Title: Gcdh Glutaryl-CoA dehydrogenase, mitochondrial in Mus musculus (entries 1 to 173 of 347)

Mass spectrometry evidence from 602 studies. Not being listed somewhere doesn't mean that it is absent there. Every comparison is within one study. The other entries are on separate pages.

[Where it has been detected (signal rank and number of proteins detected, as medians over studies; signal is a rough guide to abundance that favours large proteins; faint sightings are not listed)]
- liver	rank 240 of 4400 (98 studies, middle half 180 to 320)
- kidney	rank 300 of 4600 (28 studies, middle half 260 to 460)
- primary hepatocytes	rank 310 of 4900 (2 studies, 160 to 470)
- hepatocytes	rank 280 of 3600 (6 studies, 140 to 760)
- kidney tubules	rank 390 of 6100 (2 studies, 370 to 410)
- adipose tissue	rank 580 of 6500 (1 study)
- left ventricle	rank 510 of 4600 (7 studies, 160 to 1600)
- left atrium	rank 560 of 5300 (2 studies, 430 to 690)
- right atrium	rank 600 of 5500 (2 studies, 420 to 780)
- right ventricle	rank 580 of 4800 (4 studies, 490 to 1500)
- submandibular gland	rank 520 of 3900 (1 study)
- cardiomyocytes	rank 340 of 1600 (4 studies, 290 to 440)
- brown adipose tissue	rank 540 of 3800 (12 studies, middle half 430 to 800)
- heart	rank 580 of 3400 (35 studies, middle half 420 to 730)
- orthotopic ovarian tumor	rank 300 of 930 (1 study)
- lacrimal gland	rank 390 of 1500 (1 study)
- distal colon	rank 820 of 6000 (1 study)
- small intestine epithelium	rank 690 of 4200 (2 studies, 260 to 1100)
- kidney (Mus musculus with Mouse kidney parvovirus)	rank 500 of 2100 (1 study)
- heart left ventricle	rank 650 of 2900 (7 studies, 320 to 1100)
- kidney cortex	rank 500 of 1700 (2 studies, 270 to 730)
- heart infarct border zone	rank 660 of 2900 (1 study)
- pancreas	rank 1000 of 7000 (3 studies, 840 to 1100)
- proximal colon	rank 990 of 5900 (1 study)
- sublingual gland	rank 810 of 3900 (1 study)
- soleus muscle	rank 890 of 4500 (6 studies, 600 to 1100)
- gonadal adipose tissue	rank 1100 of 6400 (1 study)
- stomach	rank 1300 of 7700 (3 studies, 1200 to 2200)
- intestinal crypts	rank 920 of 4100 (1 study)
- skeletal muscle fibers	rank 630 of 1800 (1 study)
- intestinal epithelial cells	rank 1300 of 7300 (1 study)
- ileum	rank 1200 of 6100 (1 study)
- extensor digitorum longus muscle	rank 890 of 3400 (2 studies, 630 to 1100)
- subcutaneous white adipose tissue	rank 1200 of 6100 (3 studies, 1000 to 1600)
- nucleus pulposus	rank 1100 of 4300 (1 study)
- muscle-tendon junction	rank 940 of 3400 (1 study)
- KP-1 cells	rank 990 of 3600 (1 study)
- skeletal muscle	rank 970 of 3500 (12 studies, middle half 860 to 1600)
- subcutaneous adipose tissue	rank 1400 of 6200 (2 studies, 1100 to 1600)
- brain endothelial cells	rank 1200 of 4900 (4 studies, 390 to 1800)
- reprogrammed hepatocytes	rank 1100 of 3800 (1 study)
- abscess interface (Mus musculus with Staphylococcus aureus)	rank 870 of 2200 (1 study)
- colon epithelium (Mus musculus with Citrobacter rodentium)	rank 1500 of 6300 (1 study)
- ovary	rank 1600 of 6900 (2 studies, 1300 to 1800)
- intestinal organoids	rank 1400 of 5300 (2 studies, 1100 to 1600)
- forebrain	rank 1700 of 7600 (1 study)
- nucleus accumbens	rank 1400 of 5400 (1 study)
- large intestine	rank 1700 of 7300 (1 study)
- glomerulus	rank 1300 of 4200 (5 studies, 820 to 2200)
- spinal cord stem cell cultures	rank 1400 of 4900 (1 study)
- diaphragm	rank 1600 of 6100 (1 study)
- visceral adipose tissue	rank 1700 of 6300 (2 studies, 1400 to 1900)
- MIN6 cells	rank 1600 of 5600 (2 studies, 1200 to 2100)
- gastric epithelial cells	rank 1500 of 4400 (1 study)
- midbrain	rank 1600 of 5100 (1 study)
- cortical cultures	rank 1500 of 4200 (1 study)
- pancreatic islets	rank 1700 of 5900 (5 studies, 840 to 2000)
- CGR8 cells	rank 1800 of 6000 (1 study)
- mIMCD-3 cells	rank 1600 of 5100 (2 studies, 1600 to 1700)
- hepatoma cells	rank 2100 of 8600 (1 study)
- tendon	rank 1400 of 3600 (1 study)
- pluripotent stem cells	rank 1900 of 7000 (1 study)
- KPK cells	rank 1400 of 3700 (1 study)
- astrocytes	rank 1900 of 6800 (2 studies, 1000 to 2800)
- triceps brachii muscle	rank 1000 of 2000 (1 study)
- gastrocnemius muscle	rank 1400 of 3400 (5 studies, 760 to 1500)
- small intestine	rank 1900 of 6000 (2 studies, 1800 to 1900)
- lung	rank 1900 of 6300 (15 studies, middle half 1800 to 2500)
- urine	rank 1100 of 2000 (1 study)
- glomeruli	rank 2400 of 9700 (1 study)
- bone marrow	rank 2000 of 6200 (3 studies, 1700 to 3300)
- aorta	rank 1700 of 4400 (3 studies, 1600 to 1800)
- thoracic aorta	rank 2200 of 7900 (1 study)
- type II pneumocytes	rank 1000 of 1600 (1 study)
- gonadal white adipocytes	rank 2200 of 7600 (1 study)
- tibialis anterior muscle	rank 1100 of 2000 (3 studies, 890 to 1300)
- intestine	rank 2300 of 7600 (3 studies, 1900 to 4000)
- C2C12 myotubes	rank 1600 of 3700 (4 studies, 1400 to 2500)
- Y1 cells	rank 1500 of 3400 (1 study)
- cortical cultures (Mus musculus with Human alphaherpesvirus 1)	rank 1700 of 4100 (1 study)
- colon epithelial cells	rank 1800 of 4700 (5 studies, 920 to 2300)
- Paneth cells (Mus musculus with Salmonella enterica)	rank 1800 of 4600 (1 study)
- lung adenocarcinoma cells	rank 2000 of 5500 (1 study)
- quadriceps muscle	rank 1700 of 4200 (2 studies, 1500 to 2000)
- AML12 cells	rank 2100 of 5800 (2 studies, 2000 to 2200)
- gastruloids	rank 1900 of 5000 (1 study)
- cortical astrocytes	rank 2200 of 6500 (1 study)
- Paneth cells	rank 1900 of 4600 (1 study)
- Ba/F3 cells	rank 1900 of 4900 (1 study)
- hippocampal neurons	rank 2400 of 7300 (2 studies, 1700 to 3000)
- primary myoblasts	rank 2000 of 5000 (2 studies, 1700 to 2200)
- dentate gyrus	rank 1900 of 4700 (1 study)
- spleen	rank 2500 of 7800 (8 studies, middle half 2400 to 3200)
- sperm	rank 1900 of 4200 (3 studies, 1100 to 2400)
- cardiac outflow tract	rank 2300 of 6200 (1 study)
- lineage-negative bone marrow cells	rank 1800 of 4000 (1 study)
- podocytes	rank 2100 of 5500 (2 studies, 2000 to 2300)
- hippocampus	rank 2000 of 4500 (34 studies, middle half 1600 to 2600)
- kidney medullary cells	rank 1900 of 4200 (1 study)
- mixed forebrain culture	rank 1700 of 3300 (1 study)
- hypothalamus	rank 2300 of 6300 (5 studies, 2000 to 3500)
- N9 microglia	rank 2300 of 6300 (1 study)
- pancreatic epithelial cells	rank 2200 of 5400 (1 study)
- alveolar type 2 cells	rank 1800 of 3700 (1 study)
- cerebellum	rank 2300 of 6000 (7 studies, 1500 to 3100)
- blastocyst	rank 2000 of 4400 (3 studies, 1800 to 2800)
- small cell lung cancer cells	rank 2300 of 5700 (1 study)
- prostate	rank 1700 of 3100 (2 studies, 1400 to 1900)
- Hepa 1-6 cells	rank 2300 of 6100 (2 studies, 2300 to 2400)
- retinal progenitor cells	rank 2100 of 4700 (1 study)
- rectus femoris muscle	rank 1600 of 2700 (1 study)
- LM3 cells	rank 2300 of 5800 (1 study)
- cecum	rank 2000 of 4200 (1 study)
- brain	rank 2300 of 5800 (32 studies, middle half 1900 to 2600)
- muscle	rank 1800 of 3500 (1 study)
- cerebral cortex	rank 2500 of 6500 (10 studies, middle half 2000 to 2600)
- mesangial cells	rank 1900 of 3500 (1 study)
- epididymal white adipose tissue	rank 2300 of 5500 (4 studies, 1200 to 2600)
- NSC-34 cells	rank 2500 of 6300 (1 study)
- striatum	rank 2400 of 5700 (7 studies, 1700 to 4600)
- colon	rank 2100 of 4400 (8 studies, middle half 1800 to 2800)
- olfactory bulb	rank 1900 of 3600 (3 studies, 1500 to 3000)
- jejunum	rank 2400 of 5400 (3 studies, 1500 to 2600)
- microglia	rank 2500 of 6000 (9 studies, middle half 2100 to 3000)
- spinal cord	rank 1900 of 3500 (3 studies, 1800 to 2400)
- MEF cells	rank 2300 of 5100 (1 study)
- C2C12 cells	rank 2800 of 7200 (1 study)
- thalamus	rank 3100 of 8800 (1 study)
- BV-2 cells	rank 2800 of 7100 (2 studies, 2600 to 3000)
- embryonic stem cells	rank 2400 of 5100 (18 studies, middle half 1900 to 2700)
- fetal liver HSPCs	rank 2000 of 3800 (1 study)
- lung fibroblasts	rank 2800 of 7100 (1 study)
- cortex	rank 2500 of 5400 (2 studies, 2200 to 2700)
- late 2-cell embryo	rank 2400 of 5200 (2 studies, 1900 to 2900)
- skin fibroblasts	rank 2500 of 5400 (1 study)
- embryonic cerebral cortex	rank 2600 of 6200 (2 studies, 2500 to 2800)
- circle of Willis	rank 2100 of 4000 (1 study)
- osteoclasts	rank 2000 of 3400 (1 study)
- immortalized bone marrow-derived macrophages	rank 2600 of 5700 (2 studies, 2200 to 2900)
- full-grown oocytes	rank 2000 of 3400 (1 study)
- macrophages	rank 2500 of 5500 (2 studies, 2400 to 2600)
- cortical thymic epithelial cells	rank 1900 of 2900 (1 study)
- lymph node T cells	rank 2900 of 7000 (1 study)
- oocytes	rank 2100 of 3700 (3 studies, 1800 to 2100)
- spinal cord macrophages	rank 3200 of 8400 (1 study)
- embryo	rank 2500 of 5400 (2 studies, 2200 to 2900)
- corpus callosum	rank 2500 of 5100 (2 studies, 2100 to 2800)
- embryonic fibroblasts	rank 2800 of 6400 (16 studies, middle half 2200 to 3600)
- peritoneal macrophages	rank 2900 of 6800 (1 study)
- B16 cells	rank 2600 of 5600 (1 study)
- fibroblasts	rank 2800 of 6400 (2 studies, 2500 to 3100)
- cultured hippocampal neurons	rank 2400 of 4400 (1 study)
- brainstem	rank 2100 of 3300 (1 study)
- activated B cells	rank 3200 of 7800 (2 studies, 2500 to 3900)
- neural stem cells	rank 2900 of 6500 (2 studies, 2300 to 3500)
- late 1-cell embryo	rank 2600 of 5200 (2 studies, 2200 to 3100)
- neuroblastoma tumor	rank 3300 of 8200 (2 studies, 2600 to 4100)
- MII oocytes	rank 2700 of 5200 (2 studies, 2300 to 3000)
- kidney glomerulus	rank 3500 of 8800 (1 study)
- frontal cortex	rank 2700 of 5400 (2 studies, 2400 to 3000)
- bone marrow-derived macrophages	rank 2900 of 6200 (7 studies, 2200 to 4200)
- lung tumor	rank 2800 of 5500 (1 study)
- LLC cells	rank 2800 of 5500 (1 study)
- forebrain excitatory neurons	rank 2600 of 4700 (1 study)
- splenic red pulp macrophages	rank 3000 of 6400 (1 study)
- testis	rank 3300 of 7800 (4 studies, 2100 to 4100)
- sciatic nerve	rank 3000 of 6400 (5 studies, 2200 to 3400)
- anterior presomitic mesoderm	rank 3300 of 7500 (1 study)
- dorsal root ganglion	rank 3600 of 8800 (2 studies, 3400 to 3800)
- cortico-hippocampal neurons	rank 2400 of 3800 (1 study)
- iKras PDAC cells	rank 2700 of 5100 (1 study)
- thymus	rank 3400 of 7900 (2 studies, 3000 to 3800)
- somites	rank 3300 of 7500 (1 study)